# Homo sapiens COL18A1 – Collagen alpha-1(XVIII) chain (entries 1 to 285 of 855)

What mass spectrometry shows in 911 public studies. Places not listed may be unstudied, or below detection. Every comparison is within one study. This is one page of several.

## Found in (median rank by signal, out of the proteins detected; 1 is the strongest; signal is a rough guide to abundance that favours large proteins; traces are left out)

- epiretinal membrane | no. 13 of 1200 (1 study)
- inner limiting membrane | no. 10 of 670 (1 study)
- lens capsule | no. 18 of 680 (2 studies, 14 to 23)
- skin dermal-epidermal junction | no. 24 of 920 (1 study)
- cardiac organoids | no. 58 of 5200 (2 studies, 44 to 72)
- thoracic aorta | no. 68 of 6800 (1 study)
- endothelial colony forming cells | no. 89 of 8300 (1 study)
- lentoid bodies | no. 100 of 8700 (1 study)
- intracranial artery | no. 26 of 420 (1 study)
- anterior lens capsule | no. 110 of 5500 (1 study)
- kidney tubules | no. 100 of 5000 (1 study)
- stem cell-derived cardiomyocyte aggregates | no. 110 of 4000 (1 study)
- blood outgrowth endothelial cells | no. 160 of 8300 (1 study)
- glomerulus | no. 70 of 1600 (6 studies, 55 to 120)
- kidney cortex | no. 120 of 4600 (2 studies, 77 to 160)
- kidney tubulointerstitium | no. 150 of 6800 (1 study)
- iPSC-derived endothelial cells | no. 160 of 6700 (1 study)
- carotid atherosclerotic plaque | no. 110 of 3000 (2 studies, 100 to 120)
- coronary artery | no. 61 of 880 (1 study)
- breast lobules | no. 66 of 900 (1 study)
- kidney | no. 110 of 2500 (9 studies, middle half 67 to 200)
- iris | no. 120 of 2800 (1 study)
- glomeruli | no. 67 of 790 (5 studies, 42 to 110)
- liver endothelial cells | no. 220 of 8400 (1 study)
- ovarian carcinoma | no. 170 of 4400 (1 study)
- tubulointerstitium | no. 92 of 1300 (1 study)
- cardiac endothelial cells | no. 240 of 8400 (1 study)
- infrarenal aorta | no. 130 of 2300 (1 study)
- trigeminal ganglion | no. 130 of 2300 (1 study)
- urinary bladder | no. 190 of 4600 (1 study)
- carotid artery | no. 100 of 1200 (2 studies, 86 to 120)
- kidney organoids | no. 190 of 3800 (2 studies, 180 to 200)
- paraganglioma | no. 180 of 3500 (1 study)
- occipital artery | no. 200 of 4200 (1 study)
- meninges | no. 170 of 2800 (2 studies, 99 to 240)
- temporal artery | no. 220 of 4200 (1 study)
- lung endothelial cells | no. 320 of 8500 (1 study)
- brain endothelial cells | no. 320 of 8500 (1 study)
- femoral artery | no. 210 of 3600 (1 study)
- craniopharyngioma | no. 210 of 3600 (1 study)
- exocrine pancreas | no. 290 of 6700 (1 study)
- subcutaneous adipose tissue | no. 220 of 3100 (4 studies, 54 to 450)
- iPSC-derived astrocytes | no. 330 of 6800 (4 studies, 270 to 660)
- medulloblastoma tumor | no. 360 of 8300 (1 study)
- synovial membrane | no. 330 of 7000 (1 study)
- astrocytes (Homo sapiens with Human immunodeficiency virus 1 with Severe acute respiratory syndrome coronavirus 2) | no. 300 of 5600 (1 study)
- umbilical artery | no. 91 of 500 (1 study)
- aortic valve | no. 250 of 3800 (1 study)
- thyroid gland | no. 260 of 4100 (2 studies, 210 to 310)
- vestibular schwannoma | no. 96 of 530 (1 study)
- mammary gland | no. 130 of 950 (1 study)
- gastric tumor stroma | no. 170 of 1500 (1 study)
- kidney endothelial cells | no. 410 of 8500 (1 study)
- mitral valve | no. 200 of 1900 (2 studies, 190 to 210)
- astrocytes (Homo sapiens with Severe acute respiratory syndrome coronavirus 2) | no. 350 of 5600 (1 study)
- brainstem organoids | no. 260 of 3000 (1 study)
- iPSC-derived cardiac cells | no. 390 of 6800 (1 study)
- lymph | no. 76 of 250 (1 study)
- kidney perfusate | no. 87 of 310 (1 study)
- hESC-derived organoids | no. 420 of 7200 (1 study)
- breast | no. 260 of 2600 (5 studies, 110 to 620)
- seminal vesicle | no. 220 of 1800 (1 study)
- dermis | no. 240 of 2300 (3 studies, 150 to 1500)
- induced hepatocytes | no. 400 of 5900 (1 study)
- skeletal muscle organoids | no. 160 of 920 (1 study)
- proximal tubular epithelial cells | no. 420 of 6400 (1 study)
- adrenal medulla | no. 270 of 2400 (1 study)
- brain microvascular endothelial cells | no. 380 of 4900 (5 studies, 210 to 2800)
- cerebral arteries | no. 110 of 430 (1 study)
- pancreatic stroma | no. 250 of 2000 (1 study)
- aqueous humor | no. 150 of 740 (6 studies, 120 to 220)
- bile duct | no. 300 of 2800 (2 studies, 160 to 440)
- arterial media | no. 150 of 670 (1 study)
- enteroids | no. 480 of 6300 (1 study)
- medulloblastoma | no. 530 of 7700 (2 studies, 340 to 720)
- visceral adipose tissue | no. 290 of 2300 (3 studies, 240 to 500)
- ovary | no. 370 of 3600 (2 studies, 340 to 400)
- spleen | no. 360 of 3200 (1 study)
- adrenal gland | no. 510 of 6300 (3 studies, 480 to 650)
- fibroblastic foci | no. 290 of 2000 (2 studies, 250 to 330)
- uterosacral ligament | no. 190 of 870 (1 study)
- iPSC-derived cardiomyocytes | no. 380 of 3300 (7 studies, 130 to 1100)
- CHP-212 cells | no. 290 of 1900 (1 study)
- cerebrospinal fluid | no. 190 of 750 (29 studies, middle half 180 to 230)
- pancreatic tumor | no. 510 of 5100 (4 studies, 450 to 590)
- olfactory mucosa | no. 410 of 3300 (1 study)
- outer annulus fibrosus | no. 280 of 1500 (1 study)
- sural nerve | no. 220 of 920 (1 study)
- nasal mucosa | no. 350 of 2400 (2 studies, 260 to 450)
- placental villi (Homo sapiens with Zika virus) | no. 410 of 3200 (1 study)
- placental villi | no. 410 of 3200 (1 study)
- peripheral nerve | no. 160 of 450 (1 study)
- prostate | no. 370 of 2500 (5 studies, 170 to 580)
- cultured adipocytes | no. 570 of 6000 (1 study)
- glioblastoma | no. 600 of 6400 (3 studies, 320 to 770)
- DKFZ-BT40 cells | no. 580 of 5600 (1 study)
- iPSC-derived myoblasts | no. 590 of 5700 (1 study)
- RH36 cells | no. 520 of 4300 (1 study)
- appendix | no. 360 of 2000 (1 study)
- midbrain organoids | no. 530 of 4400 (2 studies, 150 to 910)
- jejunal enteroids | no. 680 of 6700 (1 study)
- cardiac microtissue | no. 480 of 3300 (1 study)
- exocrine pancreas parenchyma | no. 420 of 2500 (1 study)
- mature scar | no. 320 of 1400 (1 study)
- NP/inner annulus fibrosus | no. 270 of 990 (1 study)
- heart | no. 410 of 2400 (6 studies, 220 to 820)
- left atrial appendage | no. 400 of 2200 (1 study)
- iPSC-derived astrocytes (Homo sapiens with JC polyomavirus) | no. 740 of 7600 (1 study)
- skin | no. 480 of 3200 (10 studies, middle half 390 to 670)
- perirhinal cortex | no. 600 of 4900 (1 study)
- left ventricle | no. 610 of 5000 (5 studies, 430 to 1500)
- lung alveoli | no. 360 of 1700 (1 study)
- testis | no. 390 of 2000 (1 study)
- pancreatic neuroendocrine neoplasm | no. 720 of 7000 (1 study)
- myocardium | no. 470 of 2800 (1 study)
- dermal lymphatic endothelial cells | no. 600 of 4600 (1 study)
- inner annulus fibrosus | no. 280 of 970 (1 study)
- interventricular septum | no. 660 of 5400 (1 study)
- metastatic pancreatic ductal adenocarcinoma tumor | no. 750 of 7000 (1 study)
- decidua | no. 390 of 1900 (1 study)
- surgical drain fluid | no. 370 of 1700 (1 study)
- liver metastasis | no. 760 of 7000 (1 study)
- aortic endothelial cells | no. 710 of 6100 (2 studies, 260 to 1200)
- umbilical vein endothelial cells | no. 680 of 5600 (4 studies, 250 to 1600)
- maternal-fetal contact region | no. 320 of 1200 (1 study)
- right atrial appendage | no. 580 of 3900 (1 study)
- choroid plexus organoids | no. 740 of 6300 (1 study)
- vitreous humor | no. 230 of 600 (4 studies, 140 to 380)
- internal thoracic artery endothelial cells | no. 520 of 3000 (1 study)
- nucleus pulposus | no. 280 of 830 (1 study)
- iPSC-derived cardioids | no. 650 of 4600 (1 study)
- cerebral organoids | no. 750 of 6100 (7 studies, 250 to 2300)
- iPSC-derived retinal pigment epithelium | no. 840 of 7600 (1 study)
- skull | no. 640 of 4200 (2 studies, 270 to 1000)
- colon | no. 650 of 4300 (9 studies, middle half 560 to 980)
- lung | no. 550 of 3100 (11 studies, middle half 380 to 760)
- left ventricle myocardium | no. 530 of 2700 (3 studies, 210 to 1200)
- KURAMOCHI cells | no. 730 of 5100 (1 study)
- intervertebral disc | no. 380 of 1400 (1 study)
- colon submucosa/wall | no. 570 of 3000 (1 study)
- cartilage | no. 260 of 620 (1 study)
- urine | no. 280 of 730 (13 studies, middle half 160 to 360)
- lymph node perfusate | no. 400 of 1500 (1 study)
- rectal cancer | no. 660 of 4000 (1 study)
- thyroid | no. 470 of 1900 (3 studies, 270 to 540)
- alveoli | no. 400 of 1400 (1 study)
- placenta barrier model | no. 910 of 7000 (1 study)
- anus | no. 550 of 2600 (1 study)
- iPSC-derived midbrain progenitor cells | no. 900 of 6700 (1 study)
- lung adenocarcinoma cells | no. 830 of 5600 (3 studies, 640 to 1700)
- colorectal tumor | no. 700 of 4000 (5 studies, 510 to 1800)
- lung tumor | no. 760 of 4700 (5 studies, 610 to 1200)
- pancreas | no. 560 of 2600 (7 studies, 97 to 1400)
- colon mucosa | no. 690 of 3700 (4 studies, 520 to 720)
- gingiva | no. 430 of 1400 (1 study)
- sonicate fluid | no. 600 of 2700 (1 study)
- ChiPS4 cells | no. 720 of 3900 (1 study)
- hepatocyte-like cells | no. 670 of 3300 (1 study)
- HUVEC | no. 930 of 6300 (6 studies, 240 to 1600)
- amniotic fluid cells | no. 500 of 1800 (3 studies, 180 to 1200)
- Burkitt lymphoma tumor | no. 840 of 4900 (1 study)
- retina | no. 770 of 4100 (2 studies, 240 to 1300)
- IGROV1 cells | no. 860 of 5200 (1 study)
- dental pulp | no. 360 of 870 (1 study)
- BT40 cells | no. 820 of 4600 (1 study)
- retinal pigment epithelium | no. 1000 of 7100 (1 study)
- pancreatic tumor stroma | no. 540 of 1900 (1 study)
- articular cartilage | no. 760 of 3800 (2 studies, 180 to 1300)
- breast tumor | no. 750 of 3700 (8 studies, middle half 660 to 1100)
- HMC3 cells | no. 1100 of 8100 (2 studies, 1000 to 1200)
- endometrial organoids | no. 410 of 1100 (1 study)
- high-grade glioma | no. 750 of 3500 (2 studies, 320 to 1200)
- lung microvascular endothelial cells | no. 860 of 4600 (1 study)
- blood serum | no. 300 of 560 (3 studies, 120 to 390)
- coronary artery endothelial cells | no. 810 of 3900 (4 studies, 450 to 1300)
- iPSC-derived cardiomyocyte differentiation culture | no. 850 of 4400 (1 study)
- abdominal aorta | no. 320 of 600 (1 study)
- fibroblasts | no. 1100 of 7300 (3 studies, 700 to 3100)
- follicular fluid | no. 410 of 980 (1 study)
- iPSC-derived skeletal muscle cells | no. 440 of 1200 (1 study)
- NIH:OVCAR-3 cells | no. 920 of 4900 (1 study)
- melanoma | no. 1100 of 7300 (3 studies, 550 to 5200)
- oral squamous cell carcinoma | no. 880 of 4600 (1 study)
- endothelial cells | no. 860 of 4300 (1 study)
- skull bone marrow | no. 870 of 4300 (1 study)
- ovarian tumor | no. 1100 of 7300 (3 studies, 430 to 1500)
- blood plasma | no. 320 of 580 (12 studies, middle half 300 to 340)
- CA1 region of hippocampus | no. 970 of 5300 (1 study)
- fibroblasts (Homo sapiens with Murine respirovirus) | no. 1100 of 7300 (1 study)
- BJ-5ta cells | no. 1100 of 6400 (1 study)
- tumor | no. 1100 of 6200 (1 study)
- thrombus | no. 660 of 2300 (1 study)
- blood | no. 420 of 950 (1 study)
- patient-derived tumoroids | no. 1100 of 6600 (1 study)
- dermal interstitial fluid | no. 500 of 1300 (1 study)
- neural progenitor cells | no. 1200 of 7500 (2 studies, 1000 to 1400)
- mesangial cells | no. 1200 of 6800 (1 study)
- ARPE-19 cells | no. 1300 of 8300 (1 study)
- drain fluid | no. 550 of 1500 (1 study)
- colorectal adenoma | no. 1000 of 5200 (2 studies)
- liver | no. 980 of 4700 (21 studies, middle half 800 to 1100)
- SW1710 cells | no. 730 of 2500 (1 study)
- jejunal mucosa | no. 1200 of 6400 (1 study)
- intestine | no. 720 of 2400 (2 studies, 210 to 1200)
- RMG-1 cells | no. 760 of 2500 (1 study)
- pleura | no. 1100 of 5500 (1 study)
- hTERT-BJ-5ta fibroblasts | no. 730 of 2300 (1 study)
- fibroblasts (Homo sapiens with Human betaherpesvirus 5) | no. 1300 of 6900 (1 study)
- placenta | no. 610 of 1600 (3 studies, 280 to 980)
- Panc-1 cells | no. 1100 of 5600 (8 studies, middle half 890 to 1300)
- pericytes (Homo sapiens with Severe acute respiratory syndrome coronavirus 2) | no. 1300 of 6500 (1 study)
- esophagus | no. 1100 of 4600 (4 studies, 340 to 1700)
- epithelium overlying fibroblastic foci | no. 780 of 2500 (1 study)
- skeletal muscle | no. 840 of 2800 (10 studies, middle half 670 to 1000)
- semen | no. 560 of 1300 (2 studies, 130 to 990)
- tonsil | no. 960 of 3600 (2 studies, 800 to 1100)
- intestinal epithelial cell monolayers | no. 1200 of 5500 (1 study)
- left atrium | no. 1200 of 5300 (1 study)
- colorectal cancer organoids | no. 890 of 3000 (3 studies, 750 to 2500)
- kidney tubular epithelial cells | no. 1600 of 9200 (1 study)
- bile | no. 740 of 2000 (2 studies, 600 to 880)
- HFF-1 cells (Homo sapiens with Monkeypox virus) | no. 910 of 3000 (1 study)
- SGBS preadipocytes | no. 850 of 2600 (1 study)
- pancreatic islets | no. 1300 of 5800 (2 studies, 350 to 2200)
- gastric tumor tissue immune cells | no. 680 of 1600 (1 study)
- head and neck squamous cell carcinoma tumor | no. 1600 of 9200 (1 study)
- Huh7 cells (Homo sapiens with MERS coronavirus) | no. 1400 of 6900 (1 study)
- mural thrombus | no. 720 of 1700 (1 study)
- pericytes (Homo sapiens with Human immunodeficiency virus 1 with Severe acute respiratory syndrome coronavirus 2) | no. 1400 of 6500 (1 study)
- liver spheroids | no. 1300 of 5900 (1 study)
- embryonic stem cells | no. 1500 of 7100 (6 studies, 720 to 4100)
- pericytes | no. 1400 of 6500 (1 study)
- SK-OV-3 cells | no. 1200 of 4800 (3 studies, 810 to 1700)
- Huh7 cells (Homo sapiens with Severe acute respiratory syndrome coronavirus 2) | no. 1400 of 5900 (2 studies, 1000 to 1700)
- muscle-tendon tissue | no. 980 of 3000 (1 study)
- bronchoalveolar lavage fluid | no. 800 of 2000 (1 study)
- hippocampus | no. 1200 of 4200 (3 studies, 1100 to 2600)
- ileum | no. 1100 of 3500 (1 study)
- HFF-1 cells (Homo sapiens with Human betaherpesvirus 5) | no. 1300 of 5100 (1 study)
- lymph node | no. 830 of 2000 (1 study)
- iPSC-derived neurons | no. 1700 of 8100 (3 studies, 1300 to 5700)
- hepatic stellate cells | no. 1500 of 6400 (1 study)
- cardiac fibroblasts | no. 1100 of 3200 (2 studies, 840 to 1300)
- duodenum | no. 640 of 1200 (1 study)
- melanoma tumor | no. 990 of 2700 (1 study)
- pheochromocytoma cells | no. 1200 of 3600 (1 study)
- SaOS-2 cells | no. 1400 of 5400 (2 studies, 830 to 2100)
- pelvis | no. 1500 of 5400 (1 study)
- ascending colon | no. 940 of 2300 (1 study)
- SK-N-SH cells | no. 1100 of 3300 (1 study)
- iPSC-derived podocytes | no. 1200 of 3400 (1 study)
- endometrium | no. 1300 of 4000 (1 study)
- colon organoids | no. 1400 of 4800 (2 studies, 1200 to 1500)
- JHOC-5 cells | no. 1700 of 6900 (2 studies, 1300 to 2100)
- brain | no. 1400 of 5100 (3 studies, 1100 to 1700)
- Huh7 cells (Homo sapiens with SARS coronavirus) | no. 1600 of 6500 (1 study)
- sperm | no. 1400 of 4500 (6 studies, 1100 to 2900)
- heart left ventricle | no. 1100 of 3100 (5 studies, 580 to 1700)
- transplanted colon organoids | no. 1400 of 4700 (1 study)
- DKFZ-BT66 cells | no. 1600 of 5700 (1 study)
- soleus muscle | no. 1200 of 3600 (1 study)
- vertebra | no. 1600 of 5700 (1 study)
- skin fibroblasts | no. 1400 of 4500 (5 studies, 1400 to 2700)
- right ventricle myocardium | no. 1100 of 2600 (1 study)
- OVSAHO cells | no. 1500 of 5000 (1 study)
- valve interstitial cells | no. 1900 of 7600 (1 study)
- olfactory bulb | no. 1200 of 3000 (2 studies, 1100 to 1300)
- brainstem | no. 1400 of 4000 (1 study)
- Huh7 xenograft tumor (Homo sapiens with Mus musculus) | no. 1500 of 4400 (1 study)
- frontal cortex | no. 1400 of 4100 (3 studies, 1300 to 2200)
- Hep3B2.1-7 cells | no. 1800 of 6600 (1 study)
- dermal microvascular endothelial cells | no. 1800 of 6700 (2 studies, 1000 to 2600)
- hepatic progenitor cells | no. 1300 of 3400 (1 study)
- BJ fibroblasts | no. 1100 of 2500 (1 study)
- pelvis bone marrow | no. 1700 of 5500 (1 study)
- myotubes | no. 1400 of 3700 (2 studies)
- coronary artery smooth muscle cells | no. 1400 of 3600 (2 studies, 1200 to 1600)
- pancreatic tumor epithelium | no. 1300 of 3200 (1 study)
- uterine fluid | no. 1200 of 2400 (1 study)
- glioblastoma tumor | no. 1300 of 3100 (1 study)
- premotor cortex | no. 1400 of 3700 (1 study)
- astrocytes | no. 1500 of 4000 (3 studies, 420 to 1700)
- HLE-B3 cells | no. 1600 of 4600 (1 study)
- dental pulp stem cells | no. 1600 of 4400 (1 study)
- SK-N-SH cells (Homo sapiens with Severe acute respiratory syndrome coronavirus 2) | no. 1600 of 4600 (1 study)